**Drosophila melanogaster Acp65Aa (Adult cuticle protein 65Aa) [P91941]**

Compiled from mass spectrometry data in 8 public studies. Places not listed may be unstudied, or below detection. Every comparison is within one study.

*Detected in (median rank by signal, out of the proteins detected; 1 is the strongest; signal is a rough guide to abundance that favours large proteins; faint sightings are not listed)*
• female reproductive tract — no. 19 of 1700 (1 study)
• head — no. 140 of 5300 (3 studies, 140 to 630)
• whole body — no. 270 of 3100 (3 studies, 92 to 490)
• flight muscle — no. 850 of 2200 (1 study)

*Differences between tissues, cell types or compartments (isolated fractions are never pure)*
• Drosophila melanogaster | jump muscle vs flight muscle | 2.1× higher (n=2)